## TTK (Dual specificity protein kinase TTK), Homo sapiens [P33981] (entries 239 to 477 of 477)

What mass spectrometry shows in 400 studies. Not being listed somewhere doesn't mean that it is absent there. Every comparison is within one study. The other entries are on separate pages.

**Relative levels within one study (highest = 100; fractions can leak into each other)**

- embryonic stem cells 100, embryoid bodies 60, foreskin fibroblasts 54
- embryonic stem cells 100, embryoid bodies 52, foreskin fibroblasts 40
- UT-7 cells 100, HEL92.1.7 cells 45, KG-1 cells 39, RS4;11 cells 36, down to ME-1 cells 10
- HPB-ALL cells 100, CCRF-CEM cells 90, COG-LL-317 cells 89, KARPAS-45 cells 88, down to COG-LL-394h cells 27
- KYSE-270 cells 100, SU.86.86 cells 83, COR-L24 cells 69, TT cells 19
- induced pluripotent stem cells 100, HUVEC 7
- HEK293T cells 100, RPE1 cells 61, HCT116 cells 51, U2OS cells 45
- HLE cells 100, Hep3B cells 100, PLC/PRF/5 cells 99, HuH-1 cells 97, down to HepG2 cells 10
- BLM cells 100, A431 cells 69, NCI-H2030 cells 59, NCI-H1975 cells 58, down to MCF7 cells 24
- PANC-1 cells 100, Panc 10.05 cells 73, MIA PaCa-2 cells 54, AsPC-1 cells 31, down to SW1990 cells 20
- HLE cells 100, Hep3B cells 100, PLC/PRF/5 cells 99, HuH-1 cells 98, down to HepG2 cells 10
- fractions of HEK293T cells: whole 100, microsomes 65, SEC61b-positive ER membrane vesicles 56

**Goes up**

- dBET6-resistant vs parental [human A1847 ovarian cancer cells]: 2.1x (n=4)
- thalidomide-degrader-resistant vs parental [human A1847 ovarian cancer cells]: 2.2x (n=4)
- EBV infection (4 days) vs uninfected [primary B cells isolated from human peripheral blood and cultured]: 9.3x (n=3)
- EBV infection (7 days) vs uninfected [primary B cells isolated from human peripheral blood and cultured]: 7.2x (n=3)
- EBV infection (14 days) vs uninfected [primary B cells isolated from human peripheral blood and cultured]: 5.6x (n=3)
- EBV infection (28 days) vs uninfected [primary B cells isolated from human peripheral blood and cultured]: 5.8x (n=3)
- BRG1 knockout after 8 months vs early time point [human HCT116 colorectal cancer cells]: 1.4x (n=2)
- Httex1 72Q-GFP vs GFP alone [urea-soluble insoluble fraction of human HEK293 cells transfected with huntingtin exon 1 constructs]: 13x (n=3)
- MLN4924 (2 µM, 24 h) vs DMSO [human HEK293T cells]: 1.7x (n=3)
- MLN4924 vs DMSO in complete medium [human HEK293T cells]: 1.7x (n=4)
- MLN4924 vs DMSO in cysteine-free medium [human HEK293T cells]: 1.9x (n=4)
- NCGC-6782 (1 µM, 24 h) vs DMSO [human HT-1080 cells]: 1.8x (n=4)
- 6 h (S phase) vs 0 h after release from palbociclib arrest [human hTERT-RPE-1 cells synchronised with palbociclib]: 1.6x (n=2)
- 10 h (G2) vs 0 h after release from palbociclib arrest [human hTERT-RPE-1 cells synchronised with palbociclib]: 2.3x (n=2)
- 15 h (M/early G1) vs 0 h after release from palbociclib arrest [human hTERT-RPE-1 cells synchronised with palbociclib]: 3.3x (n=2)
- iPSC 201B7 vs parental dermal fibroblasts [human induced pluripotent stem cells 201B7 vs human dermal fibroblasts HDF1388 in culture]: 6.2x (n=3)
- passage 0 vs day 17 of differentiation [human induced pluripotent stem cells differentiated into keratinocytes in culture]: 1.7x (n=5)
- chronic BRAF-inhibitor resistant vs parental, both DMSO-treated [human K029A melanoma cells]: 1.8x (n=3)
- pitavastatin plus GGPP vs pitavastatin alone, in BRAF-inhibitor resistant cells [human K029A melanoma cells]: 1.9x (n=3)
- squamous cell carcinoma vs adenocarcinoma [early-stage non-small cell lung cancer tumours]: 1.6x (n=32)
- large cell carcinoma vs adenocarcinoma [early-stage non-small cell lung cancer tumours]: 1.5x (n=22)
- large cell neuroendocrine carcinoma vs adenocarcinoma [early-stage non-small cell lung cancer tumours]: 2.5x (n=10)
- CX-5461 (18 h) vs untreated [human MDA-MB-231 breast cancer cells]: 1.7x (n=5)
- radioresistant vs parental (radiosensitive) [human MDA-MB-231 triple-negative breast cancer cells]: 1.8x (n=3)
- PC3 prostate cancer cells vs benign RWPE-1 cells, both in MEM [human PC3 prostate cancer cells vs human RWPE-1 benign prostate epithelial cells]: 2.2x (n=3)
- JNJ-64619178 plus indisulam (96 h) vs DMSO [human PSN1 pancreatic cancer cells]: 2x (n=8)
- KSFM vs MEM culture medium in RWPE-1 cells [human RWPE-1 benign prostate epithelial cells]: 1.7x (n=3)
- MZ1-resistant vs parental [human SUM159 breast cancer cells]: 1.7x (n=4)
- 10 µM ALGERNON (72 h) vs untreated [human U251 glioblastoma cells]: 1.7x (n=3)
- temozolomide for 21 days vs untreated [human U251 glioblastoma cells under continuous temozolomide treatment]: 1.6x (n=5)

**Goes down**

- 6 Gy irradiation (48 h) vs untreated, in PBRM1 knockout cells [human 1BR3-hTERT immortalized fibroblasts]: 3.1x (n=2)
- riboflavin-deficient vs 1 µM riboflavin medium, 144 h [human A375 melanoma cells]: 2.4x (n=5)
- gefitinib (48 h) vs untreated, both with control siRNA [human A431 epidermoid carcinoma cells]: 1.5x (n=3)
- PR8 wild-type influenza A virus infection vs mock [human A549 cells]: 1.6x (n=6)
- PR8 virus with NS1 F103/M106 infection vs mock [human A549 cells]: 1.8x (n=6)
- influenza A virus infection (18 h) vs mock [human A549 cells]: 2x (n=3)
- cisplatin vs dimethylformamide vehicle [human A549 lung carcinoma cells]: 1.9x (n=5)
- tubercidin vs DMSO, SARS-CoV-2 infected [human A549-ACE2 cells]: quantified only in SARS-CoV-2 DMSO (n=4)
- doxycycline-induced EWSR1-FLI1 knockdown vs untreated [human A673 Ewing sarcoma cells with doxycycline-inducible EWSR1-FLI1 shRNA]: 1.7x (n=3)
- LPS (24 h) vs untreated [differentiated polarized monolayers of human ARPE-19 cells]: 1.5x (n=3)
- day 25 vs day 0 of differentiation [human cerebral organoids derived from stem cells]: 2.2x (n=4)
- day 43 vs day 0 of differentiation [human cerebral organoids derived from stem cells]: 2.4x (n=4)
- day 70 vs day 0 of differentiation [human cerebral organoids derived from stem cells]: 3x (n=4)
- day 120 vs day 0 of differentiation [human cerebral organoids derived from stem cells]: 3x (n=4)
- differentiated cells vs stem cells [differentiated epithelial cells of human colon organoids grown in vitro vs stem cells of human colon organoids grown in vitro]: 2.5x (n=3)
- cortical organoids (IDMA medium) vs undifferentiated iPSCs [10-week cortical organoids differentiated from human induced pluripotent stem cells vs human induced pluripotent stem cells (UCLiOO017-A-1 line)]: quantified only in iPSC (n=3)
- FBL knockdown vs scrambled control, 96 h [cultured human cells]: 1.3x (n=3)
- 14 days of differentiation (PBS) vs undifferentiated [human neural stem cells differentiated in culture for 14 days vs human neural stem cells in culture]: 1.6x (n=3)
- embryoid bodies vs iPSCs [embryoid bodies differentiated from human hi12 iPSCs vs human hi12 induced pluripotent stem cells]: 1.8x (n=3)
- embryoid body differentiation vs undifferentiated stem cells [embryoid bodies differentiated from human H9 embryonic stem cells vs human H9 embryonic stem cells]: 1.7x (n=3)
- embryoid body differentiation vs undifferentiated stem cells [embryoid bodies differentiated from human HS980 embryonic stem cells vs human HS980 embryonic stem cells]: 1.9x (n=3)
- orthochromatic stage vs polychromatophilic stage [FACS-sorted erythroid cells from in vitro differentiation of human CD34+ hematopoietic stem and progenitor cells]: 2.8x (n=4)
- doxycycline-induced EWSR1-FLI1 knockdown vs untreated [human EW-22 Ewing sarcoma cells with doxycycline-inducible EWSR1-FLI1 shRNA]: 1.7x (n=3)
- 5 µM FRB44 vs untreated [patient-derived GNS166 glioma stem cells cultured as adherent neural stem cell cultures]: 2.1x (n=4)
- 5 µM FRB56 vs untreated [patient-derived GNS166 glioma stem cells cultured as adherent neural stem cell cultures]: 2.4x (n=4)
- YRDC knockdown vs control knockdown, both in high threonine medium [human GSC456 glioblastoma stem cells]: 2x (n=4)
- BI03058451 (1 µM, 24 h) vs DMSO [human HEK293 cells]: 1.3x (n=3)
- cycloheximide (100 µg/ml, 24 h) vs DMSO [human HEK293 cells]: 1.4x (n=3)
- CC-885 (1 µM, 24 h) vs DMSO [human HEK293 cells]: 1.4x (n=3)
- cPDS vs untreated [human HEK293T cells]: 1.6x (n=5)
- cysteine-free medium vs complete medium (24 h) [human HEK293T cells]: 1.8x (n=4)
- acetaminophen plus interleukin-6 vs interleukin-6 alone [human HepG2 hepatoma cells]: 1.7x (n=3)
- acetaminophen vs DMSO vehicle [human HepG2 hepatoma cells]: 1.7x (n=3)
- diclofenac vs DMSO vehicle [human HepG2 hepatoma cells]: 1.6x (n=3)
- RSL3 vs vehicle (DMSO) [human HT-1080 fibrosarcoma cells]: 1.3x (n=3)
- PHD2 and GSTP1 double knockout vs control [human HT29 colorectal cancer cells]: 3.2x (n=3)
- dengue virus 2 infection vs mock, in empty-vector control cells [human Huh7.5 hepatoma cells transduced with lentivirus]: 4.5x (n=5)
- replicative senescent vs proliferative [NP-40-insoluble fraction of human IMR90 lung fibroblasts]: 1.8x (n=4)
- replicative senescent vs proliferative, both ATP-supplemented [NP-40-insoluble fraction of human IMR90 lung fibroblasts]: 2x (n=4)
- replicative senescent vs proliferative [NP-40-soluble fraction of human IMR90 lung fibroblasts]: quantified only in Proliferative (n=4)
- replicative senescent vs proliferative, both ATP-supplemented [NP-40-soluble fraction of human IMR90 lung fibroblasts]: quantified only in Proliferative ATP (n=4)
- replicative senescent vs proliferative [total lysate of human IMR90 lung fibroblasts]: 1.8x (n=4)
- Inflachromene (5 days) vs untreated [proliferative early-passage human IMR90 lung fibroblasts]: quantified only in untreated (n=3)
- serum starvation (0.01% FBS, 1 day) vs complete medium [proliferative early-passage human IMR90 lung fibroblasts]: quantified only in untreated (n=3)
- hydrogen peroxide (2 h, lysed 24 h later) vs untreated [proliferative early-passage human IMR90 lung fibroblasts]: 2.8x (n=3)
- replicative senescence vs proliferative cells [human IMR90 lung fibroblasts]: 2x (n=4)
- induced hepatocytes vs iPSCs, both control [induced hepatocytes differentiated from human iPSCs in culture vs human induced pluripotent stem cells]: quantified only in iPSC control (n=5)
- Ngn2-induced neurons (18 days) vs hiPSCs [human hiPSC-derived Ngn2-induced neurons vs human hiPSCs]: 26x (n=2)
- day 1 vs day 0 of neuronal differentiation [H9 human embryonic stem cells differentiating into induced neurons by NGN2 induction]: 1.4x (n=2)
- day 2 vs day 0 of neuronal differentiation [H9 human embryonic stem cells differentiating into induced neurons by NGN2 induction]: 2.4x (n=2)
- day 4 vs day 0 of neuronal differentiation [H9 human embryonic stem cells differentiating into induced neurons by NGN2 induction]: 4.5x (n=2)
- day 6 vs day 0 of neuronal differentiation [H9 human embryonic stem cells differentiating into induced neurons by NGN2 induction]: 4.1x (n=2); this study has 3 more such comparisons
- 9 days of differentiation vs undifferentiated iPSCs [human iPSC-derived NGN2-induced glial-free excitatory neurons (igNeurons) differentiated from iPSCs]: quantified only in iPSC day 0 (n=3)
- day 7 of neuronal induction vs undifferentiated iPSCs [human iPSC-derived cells carrying doxycycline-inducible NGN2, cultured feeder-free]: quantified only in iPSC (n=3)
- day 17 of differentiation vs day 0 [human induced pluripotent stem cells differentiated into keratinocytes in culture]: 5.1x (n=5)
- day 3 of neuronal differentiation vs undifferentiated iPSCs [human KOLF2.1J iPSCs differentiated into neurons in culture]: 4.1x (n=5)
- day 7 of neuronal differentiation vs undifferentiated iPSCs [human KOLF2.1J iPSCs differentiated into neurons in culture]: 25x (n=5)
- day 10 of neuronal differentiation vs undifferentiated iPSCs [human KOLF2.1J iPSCs differentiated into neurons in culture]: quantified only in day 0 (n=5)
- day 21 of neuronal differentiation vs undifferentiated iPSCs [human KOLF2.1J iPSCs differentiated into neurons in culture]: 6.6x (n=5)
- day 28 of neuronal differentiation vs undifferentiated iPSCs [human KOLF2.1J iPSCs differentiated into neurons in culture]: quantified only in day 0 (n=5)
- day 3 vs day 0 of doxycycline-induced NGN3 differentiation [human NGN3-inducible iPSC-derived neurons (NGN3m line) differentiated in culture]: 3.9x (n=3)
- day 4 of differentiation vs day 0 iPSCs [human Ff-I01 iPSCs differentiated into hepatocyte-like cells in 2D culture]: 7.4x (n=2)
- day 7 of differentiation vs day 0 iPSCs [human Ff-I01 iPSCs differentiated into hepatocyte-like cells in 2D culture]: 7x (n=3)
- day 9 of differentiation vs day 0 iPSCs [human Ff-I01 iPSCs differentiated into hepatocyte-like cells in 2D culture]: 5.5x (n=3)
- day 11 of differentiation vs day 0 iPSCs [human Ff-I01 iPSCs differentiated into hepatocyte-like cells in 2D culture]: 8.6x (n=3); this study has 3 more such comparisons
- activation for 6 h vs unstimulated [human Jurkat T cells]: 1.5x (n=3)
- pitavastatin (24 h) vs DMSO, in BRAF-inhibitor resistant cells [human K029A melanoma cells]: 2.1x (n=3)
- pitavastatin (24 h) vs DMSO, in LacZ-expressing cells [chronically BRAF-inhibitor adapted human K029A melanoma cells]: 1.4x (n=3)
- PMA vs untreated, in SNORD127-inactivated cells [human K562 cells with SNORD127 gene inactivated]: 2.2x (n=3)
- PMA vs untreated, in SNORD98-inactivated cells [human K562 cells with SNORD98 gene inactivated]: 2.9x (n=4)
- PMA vs untreated, in SNORD91A-inactivated cells [human K562 cells with SNORD91A gene inactivated]: quantified only in SNORD91A KO untreated (n=4)
- heat shock (0 h recovery) vs mock shock [NP-40-soluble proteins of human K562 cells]: 1.3x (n=3)
- heat shock (2 h recovery) vs mock shock [NP-40-soluble proteins of human K562 cells]: 1.4x (n=3)
- heat shock (3 h recovery) vs mock shock [NP-40-soluble proteins of human K562 cells]: 1.4x (n=3)
- differentiation day 1 (24 h) vs proliferating myoblasts (day -1) [immortalized human KM155C25 skeletal muscle satellite cells]: 1.8x (n=3)
- differentiation day 2 (48 h) vs proliferating myoblasts (day -1) [immortalized human KM155C25 skeletal muscle satellite cells]: 3.5x (n=3)
- differentiation day 3 (72 h) vs proliferating myoblasts (day -1) [immortalized human KM155C25 skeletal muscle satellite cells]: 3.9x (n=3)
- differentiation day 4 (96 h) vs proliferating myoblasts (day -1) [immortalized human KM155C25 skeletal muscle satellite cells]: 3.8x (n=3)
- compound T (48 h) vs DMSO [human LNCaP cells]: 4.9x (n=3)
- STARD7 shRNA knockdown vs control shRNA [human MCF7 breast cancer cells]: 2x (n=3)
- palbociclib (7 days) vs DMSO, in serum-containing medium [human MDA-MB-231 breast cancer cells]: 2.2x (n=2)
- palbociclib (7 days) vs DMSO, serum-free medium for the last 24 h [human MDA-MB-231 breast cancer cells]: 1.9x (n=3)
- WEHI-092 (6 h) vs DMSO [human MDA-MB-231 breast cancer cells]: 1.6x (n=5)
- doxycycline-induced CTTN knockdown vs uninduced [Mel-167 circulating melanoma tumor cell line with doxycycline-inducible CTTN shRNA]: 3.5x (n=3)
- palbociclib (24 h) vs DMSO [human MM.1S multiple myeloma cells]: 2x (n=2)
- YKL-06-102 (24 h) vs DMSO [human MM.1S multiple myeloma cells]: 2x (n=2)
- dexamethasone plus spironolactone 10 µM vs solvent control [human MM1.S multiple myeloma cells]: 1.5x (n=4)
- E14 (1 µM, 18 h) vs DMSO [human MM.1S multiple myeloma cells]: 2.4x (n=4)
- 100 nM crenolanib vs DMSO control [human MOLM-14 acute myeloid leukemia cells]: 1.6x (n=3)
- crenolanib plus HPI-1 combination vs DMSO control [human MOLM-14 acute myeloid leukemia cells]: 2.2x (n=3)
- 100 nM crenolanib vs DMSO control [extracellular vesicles secreted by human MOLM-14 acute myeloid leukemia cells]: 2.7x (n=3)
- 10 nM crenolanib plus 50 nM HPI-1 vs DMSO control [extracellular vesicles secreted by human MOLM-14 acute myeloid leukemia cells]: 1.9x (n=3)
- PROTAC 43 (100 nM, 5 h) vs DMSO [human MV4-11 leukemia cells]: 1.5x (n=4)
- ALKAL2 with lorlatinib vs ALKAL2 alone, 24 h [human NB1 neuroblastoma cells]: 1.5x (n=2)
- IFN-γ (48 h) vs no IFN-γ, both with negative control siRNA [human NCI-H1944 lung adenocarcinoma cells]: 1.5x (n=3)
- IFN-γ (24 h) vs no IFN-γ, both with PTP4A1 siRNA [human NCI-H1944 lung adenocarcinoma cells]: 1.4x (n=3)
- IFN-γ (48 h) vs no IFN-γ, both with PTP4A1 siRNA [human NCI-H1944 lung adenocarcinoma cells]: 1.7x (n=3)
- day 21 neural stem cells vs day 0 iPSCs [3D neural stem cell spheroids derived from human SBAD2 iPSCs by neural induction vs human SBAD2 induced pluripotent stem cells]: quantified only in hiPSC D0 (n=5)
- HPV8 E7 expression vs empty vector [human N/TERT keratinocytes grown on fibronectin-coated dishes for 96 h]: quantified only in Empty vector (n=6)
- doxycycline-induced CDS2 knockout vs DMSO vehicle [human OMM2.5 uveal melanoma cells expressing Cas9 with a doxycycline-inducible CDS2 sgRNA]: 3.8x (n=3)
- RMC-7977 (24 h) vs DMSO [human PANC-1 pancreatic cancer cells]: 1.9x (n=3)
- RMC-7977 (168 h) vs DMSO [human PANC-1 pancreatic cancer cells]: 2.5x (n=3)
- sotorasib (3 days) vs DMSO [human pancreatic ductal adenocarcinoma cells]: 1.7x (n=3)
- day 59 duct-like organoids vs day 13 pancreatic progenitors [pancreatic cells differentiated in vitro from human embryonic stem cell line HUES8]: 1.9x (n=3)
- 5 uM brequinar (24 h) vs DMSO [human PaTu-8902 pancreatic cancer cells]: 1.5x (n=3)
- 500 nM brequinar (7 days) vs DMSO [human PaTu-8902 pancreatic cancer cells]: 1.4x (n=3)
- 5 uM brequinar (24 h) vs DMSO [human PaTu-8988T pancreatic cancer cells]: 1.6x (n=3)
- compound T (48 h) vs DMSO [human PC3 cells]: 4.1x (n=3)
- doxycycline-induced EWSR1-FLI1 knockdown vs untreated [human RD-ES Ewing sarcoma cells with doxycycline-inducible EWSR1-FLI1 shRNA]: 1.5x (n=3)
- differentiated vs undifferentiated, wild type [human SH-SY5Y neuroblastoma cells]: quantified only in Undiff WT (n=3)
- differentiation for 10 days vs undifferentiated, wild type [human SH-SY5Y neuroblastoma cells]: 14x (n=3)
- 4 days vs 0 min of differentiation [human pluripotent stem cells differentiating into cerebral organoids]: 1.3x (n=4)
- 8 days vs 0 min of differentiation [human pluripotent stem cells differentiating into cerebral organoids]: 1.6x (n=4)
- hypoxia vs normoxia, both at pH 6.4 [human SW1222 colorectal cancer cells]: 1.5x (n=3)
- acidic pH 6.4 vs pH 7.4, both in hypoxia [human SW1222 colorectal cancer cells]: 1.7x (n=3)
- SW620 vs SW480 cells [human SW620 colorectal adenocarcinoma cells vs human SW480 colorectal adenocarcinoma cells]: 1.9x (n=3)
- Semliki Forest virus infection vs mock [human THP-1 cells]: 3x (n=4)
- 2% DMSO vs N2B27 medium without DMSO [human naive pluripotent stem cells differentiated in 2D culture toward trophectoderm]: 1.7x
- DON vs untreated [human U1 promonocytic cells latently infected with HIV-1]: 1.4x (n=3)
- DON plus prostratin vs untreated [human U1 promonocytic cells latently infected with HIV-1]: 1.4x (n=3)
- DON vs untreated [human U937 promonocytic cells]: 1.9x (n=3)
- DON plus prostratin vs untreated [human U937 promonocytic cells]: 1.9x (n=3)
- TBXT-inhibiting DARPin D4 vs control DARPin E3_5, both with IGFBP3 knockout [human UM-Chor1 chordoma cells expressing Cas9]: quantified only in IGFBP3 KO (n=3)
- 1 nM R1881 for 28 h vs DMSO [human VCaP prostate cancer cells after 2 days in hormone-deprived medium]: 2x (n=3)
- TA shRNA knockdown vs no knockdown, both with doxycycline for 9 days [human WaGa Merkel cell carcinoma cells]: quantified only in control (n=3)
- etoposide-resistant WERI-ETOR vs parental WERI-RB1 [human WERI-RB1 retinoblastoma cells]: 2.5x (n=5)

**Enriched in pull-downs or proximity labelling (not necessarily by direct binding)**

- KRAS G12V PhastID pull-down vs no-bait control [PhastID proximity-labeling streptavidin pull-downs from human A549 cells]: 2.8x (n=3)
- RPAP3 BioID vs EGFP BioID, with FBS [streptavidin pull-downs of BioID-labelled proteins from human Flp-In T-REx 293 cells]: 2.6x (n=3)
- TOM20-miniTurbo BioID vs CPT1A-miniTurbo BioID control [streptavidin pull-downs of biotinylated proteins from human HCT116 cells expressing endogenous miniTurbo fusions]: 3.4x (n=2)
- GFP-METTL9 pull-down vs GFP alone [GFP-Trap pull-downs from human HEK-293 T-REx Flp-In cells]: 9.3x (n=3)
- TurboID-SCAPER pull-down vs untagged cells, both with combretastatin A4 [streptavidin pull-downs of biotinylated proteins from human Flp-In T-REx HEK293 cells]: 7.2x (n=2)
- HA-miniTurboID-DPP9 pull-down vs DPP9 knockout cells without bait [streptavidin pull-downs of biotinylated proteins from human HEK293 DPP9 knockout Flp-In T-REx cells]: quantified only in mTB-DPP9 bait (n=3)
- HA-miniTurboID-DPP9 S730A pull-down vs cells without bait, both with thapsigargin [streptavidin pull-downs of biotinylated proteins from human HEK293 DPP9 knockout Flp-In T-REx cells]: 12x (n=2)
- TwinStrep-AMPK alpha1 pull-down vs vector control pull-down [Strep affinity pull-downs from human HEK293T cells]: 5.1x (n=3)
- APEX2-SEC13 vs APEX2 alone, in parental cells [human 293T cells expressing APEX2 alone or APEX2-tagged ER exit site components]: quantified only in PAR SEC13 (n=4)
- APEX2-SEC23B vs APEX2 alone, in parental cells [human 293T cells expressing APEX2 alone or APEX2-tagged ER exit site components]: quantified only in PAR SEC23B (n=4)
- APEX2-SEC12 vs APEX2 alone, in TECPR2 mutant cells [human 293T cells expressing APEX2 alone or APEX2-tagged ER exit site components]: quantified only in MUT SEC12 (n=4)
- APEX2-SEC13 vs APEX2 alone, in TECPR2 mutant cells [human 293T cells expressing APEX2 alone or APEX2-tagged ER exit site components]: quantified only in MUT SEC13 (n=4); this study has 4 more such comparisons
- TRMT112-BirA* pull-down vs BirA* alone [BioID streptavidin pull-downs from human HEK293T cells]: 2.6x (n=5)
- Af1521 beads vs empty beads, with wild-type PARP14 expressed [Af1521 macrodomain pull-downs from human HEK293T cells expressing YFP-PARP14 vs empty control-bead pull-downs from human HEK293T cells expressing YFP-PARP14]: quantified only in WT Af1521 (n=5, technical repeats)
- TurboID::SQSTM1 pull-down vs TurboID alone [streptavidin pull-downs of biotinylated proteins from human HEK-293T cells transduced with lentiviral constructs]: 4.4x (n=4)
- BioID1-LRRK2 pull-down vs BioID1 tag alone [BioID1 streptavidin pull-downs from human HEK293T cells]: 3.5x (n=8)
- BioID2-LRRK2 pull-down vs BioID2 tag alone [BioID2 streptavidin pull-downs from human HEK293T cells]: 13x (n=9)
- NUDT5 Y74F-3xFlag pull-down vs untagged control pull-down [anti-FLAG pull-downs from human HEK293T cells]: 2.2x (n=3, technical repeats)
- Kv1.3-TurboID fusion pull-down vs non-TurboID control pull-down [streptavidin pull-downs of biotinylated proteins from human Jurkat T cells]: quantified only in Kv1.3-TurboID (n=3)
- Flag-UBL3 pull-down vs Flag-UBL3 C113/114A mutant pull-down [anti-FLAG pull-downs from human MDA-MB-231 cells]: quantified only in Flag-UBL3 (n=3)
- 1 µM XO44 probe vs no probe (DMSO only) [XO44 probe pull-downs from human MV4-11 cells]: quantified only in Probe only (n=2)
- MX2-TurboID fusion vs TurboID released from MX2 (T2A control), no interferon [streptavidin pull-downs of biotinylated proteins from human U87-MG cells expressing doxycycline-induced MX2 constructs with TurboID]: 2.5x (n=4)
- MX2-TurboID fusion vs TurboID released from MX2 (T2A control), both infected with HSV-1 [streptavidin pull-downs of biotinylated proteins from human U87-MG cells expressing doxycycline-induced MX2 constructs with TurboID]: 2.2x (n=4)

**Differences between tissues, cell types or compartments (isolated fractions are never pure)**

- fibroblasts vs iPSCs [Homo sapiens]: 3.9x lower (n=3)
- foreskin fibroblasts vs H9 embryonic stem cells [Homo sapiens]: 1.9x lower (n=3)
- foreskin fibroblasts vs HS980 embryonic stem cells [Homo sapiens]: 2.5x lower (n=3)
- immortalized HCMEC/D3 cells vs primary HBMVEC [Homo sapiens]: 3.2x higher (n=3)
- microsomes vs cell lysate [human HEK293T cells expressing cleavable epitope-tagged REEP5]: 1.3x lower (n=3)
- microsomes vs cell lysate [human HEK293T cells expressing cleavable epitope-tagged SEC61b]: 1.6x lower (n=3)
- HLE cells vs PH5CH hepatocytes [Homo sapiens]: 1.9x higher (n=3)
- HT-29 cells vs iPSCs [Homo sapiens]: 2.4x lower (n=3)
- HUVECs vs iPSCs [Homo sapiens]: 14x lower (n=3)
- nucleus vs whole cell input [human neural stem cells]: 1.6x lower (n=4)
- nucleus vs cytosol [human neural stem cells]: 1.9x lower (n=4)
- RKO cells vs iPSCs [Homo sapiens]: 5.6x lower (n=3)

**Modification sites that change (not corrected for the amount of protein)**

- S281 phosphorylation (P33981): 10% serum (10 min) vs untreated [human BT-474 cells]: 1.7x higher (n=4)
- S281 phosphorylation (P33981): Salmonella infection (30 min) vs uninfected [human HCT116 cells]: 2.7x higher (n=3)
- S281 phosphorylation (P33981): Salmonella infection (2 h) vs uninfected [human HCT116 cells]: 1.9x higher (n=3)
- S281 phosphorylation (P33981): MRTX1257 (24 h) vs DMSO [human MIA PaCa-2 pancreatic cancer cells]: 1.8x lower (n=4)
- S281 phosphorylation (P33981): USP7 inhibitor (2 h) vs untreated [human retinal pigment epithelial cells]: 1.9x higher (n=3)
- S281 phosphorylation (P33981): USP7 inhibitor (4 h) vs untreated [human retinal pigment epithelial cells]: 2.4x higher (n=2)
- S281 phosphorylation (P33981): okadaic acid vs untreated [human retinal pigment epithelial cells]: 1.9x higher (n=3)
- S281 phosphorylation (P33981): DYRK1B-SFB overexpression (doxycycline, 36 h) vs DYRK1B control line [human RPE1 epithelial cells]: 3.8x lower (n=2)
- S281 phosphorylation (P33981): LB-100 (4 µM, 12 h) vs untreated [human SW-480 colorectal adenocarcinoma cells]: 2.7x higher (n=4)
- S281 phosphorylation (P33981): 10 µM ALGERNON (72 h) vs untreated [human U251 glioblastoma cells]: 2x higher (n=4)
- S321 phosphorylation (P33981): LB-100 (4 µM, 12 h) vs untreated [human SW-480 colorectal adenocarcinoma cells]: quantified only in LB-100 (n=4)
- S321 phosphorylation (P33981): 10 µM ALGERNON (72 h) vs untreated [human U251 glioblastoma cells]: 1.8x higher (n=4)
- S436 phosphorylation (P33981): 500 nM HSND80 (4 h) vs DMSO [human MDA-MB-231 breast cancer cells]: 2x lower (n=4)
- S436 phosphorylation (P33981): copanlisib (24 h) vs vehicle control (24 h) [human pancreatic ductal adenocarcinoma cells]: 2.3x lower (n=3)
- S436 phosphorylation (P33981): copanlisib plus subasumstat (24 h) vs vehicle control (24 h) [human pancreatic ductal adenocarcinoma cells]: 2.4x lower (n=3)
- S436 phosphorylation (P33981): DYRK1A(WT)-SFB overexpression vs parental [human RPE-1 retinal pigment epithelial cells]: 2.8x lower (n=4)
- S436 phosphorylation (P33981): kinase-dead DYRK1A(K188R)-SFB vs wild-type DYRK1A-SFB overexpression [human RPE-1 retinal pigment epithelial cells]: 4.3x higher (n=4)
- S436 phosphorylation (P33981): 8 days vs 0 min of differentiation [human pluripotent stem cells differentiating into cerebral organoids]: 1.5x lower (n=4)
- S436 phosphorylation (P33981): LB-100 (4 µM, 12 h) vs untreated [human SW-480 colorectal adenocarcinoma cells]: 1.7x higher (n=4)
- S821 phosphorylation (P33981): 10% serum (10 min) vs untreated [human cardiac myocytes (HCM) in culture]: 2.7x lower (n=4)
- S821 phosphorylation (P33981): orthochromatic stage vs polychromatophilic stage [FACS-sorted erythroid cells from in vitro differentiation of human CD34+ hematopoietic stem and progenitor cells]: 4.9x lower (n=4)
- S821 phosphorylation (P33981): Salmonella infection (30 min) vs uninfected [human HCT116 cells]: 2.5x lower (n=3)
- S821 phosphorylation (P33981): Salmonella infection (2 h) vs uninfected [human HCT116 cells]: 3.3x lower (n=3)
- S821 phosphorylation (P33981): MRTX1257 (24 h) vs DMSO [human MIA PaCa-2 pancreatic cancer cells]: 2.1x lower (n=4)
- S821 phosphorylation (P33981): brigatinib (2.5 µM, 24 h) vs untreated [human OVCAR-8 ovarian cancer cells]: 1.4x higher (n=3)
- S821 phosphorylation (P33981): vvDD-IL2 vaccinia virus infection vs mock [human PANC-1 pancreatic carcinoma cells]: 1.7x lower (n=4)
- S821 phosphorylation (P33981): 10 µM ALGERNON (72 h) vs untreated [human U251 glioblastoma cells]: 2.2x higher (n=4)
- T33 phosphorylation (P33981): 30 min anti-IgM stimulation vs unstimulated, both with DMSO solvent [human BL-2 Burkitt lymphoma cells]: 2.3x lower (n=2)
- T33 phosphorylation (P33981): MRTX1257 (24 h) vs DMSO [human MIA PaCa-2 pancreatic cancer cells]: 1.7x lower (n=4)
- T33 phosphorylation (P33981): 4 days vs 0 min of differentiation [human pluripotent stem cells differentiating into cerebral organoids]: 1.6x lower (n=4)
- T33 phosphorylation (P33981): 8 days vs 0 min of differentiation [human pluripotent stem cells differentiating into cerebral organoids]: 2x lower (n=4)
- T33 phosphorylation (P33981): LB-100 (4 µM, 12 h) vs untreated [human SW-480 colorectal adenocarcinoma cells]: 4.2x higher (n=4)
- T33 phosphorylation (P33981): 10 µM ALGERNON (72 h) vs untreated [human U251 glioblastoma cells]: 2.3x higher (n=4)
- Y374 phosphorylation (P33981): imatinib vs untreated in K562 [human K562 chronic myeloid leukemia cells and their imatinib-resistant derivative ImR]: 3.6x lower (n=4)
- Y574 phosphorylation (P33981): 10% serum (10 min) vs untreated [human DLD-1 cells]: 28x higher (n=4)
- Y811 phosphotyrosine (P33981): pirtobrutinib vs DMSO in BTK L528W cells [human TMD8 lymphoma cells expressing BTK]: 1.4x higher (n=3)